Arabidopsis thaliana SGT1A (Protein SGT1 homolog A)

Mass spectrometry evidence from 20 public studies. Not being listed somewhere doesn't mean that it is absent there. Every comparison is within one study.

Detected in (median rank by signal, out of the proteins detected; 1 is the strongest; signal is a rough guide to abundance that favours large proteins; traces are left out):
leaf: rank 1200 of 3000 (3 studies, 880 to 1600)
cell suspension culture: rank 1900 of 4800 (1 study)
cultured cells: rank 1600 of 3100 (2 studies, 1500 to 1700)
leaf epidermis: rank 2300 of 3700 (1 study)
seedling: rank 3100 of 6100 (5 studies, 2400 to 3800)
whole plant: rank 3000 of 4900 (3 studies, 2000 to 3700)

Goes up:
rosette leaves of Arabidopsis thaliana Col-0 plants; combined high light and chilling stress (72 h) vs control conditions, in Col-0: 2× (n=3)
leaves of 28-day-old Arabidopsis thaliana plants; pNHP1 line vs wild type: 2.2× (n=3)
leaves of 28-day-old Arabidopsis thaliana plants; pNHP2 line vs wild type: 2.1× (n=3)
seedlings of Arabidopsis thaliana Col-0; gun1-101 clpc1 double mutant (20 days) vs wild type (11 days): quantified only in gun1 clpc1 double (n=3)
whole seedlings of Arabidopsis thaliana Col-0 grown 3 days in the dark; 72 h white light vs 0 h (etiolated): 2.1× (n=3)
whole seedlings of Arabidopsis thaliana Col-0 grown 3 days in the dark; 96 h white light vs 0 h (etiolated): 2.4× (n=3)
seedlings of Arabidopsis thaliana Col-0; 150 mM NaCl for 2 days vs untreated, in Col-0: 2× (n=3)
Arabidopsis thaliana plants; nitrogen starvation vs control with nitrogen, in atg5 knockout: 1.6× (n=4)
Arabidopsis thaliana plants; nitrogen starvation vs control with nitrogen, in atg7 knockout: 2× (n=4)
Arabidopsis thaliana plants; nitrogen starvation vs control with nitrogen, in atg8 nine-gene mutant: 1.7× (n=4)

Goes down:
15-day-old Arabidopsis thaliana Col-0 seedlings grown on MS agar with 1% sucrose; cycloheximide (24 h) vs no cycloheximide (24 h), wild type: 1.8× (n=5)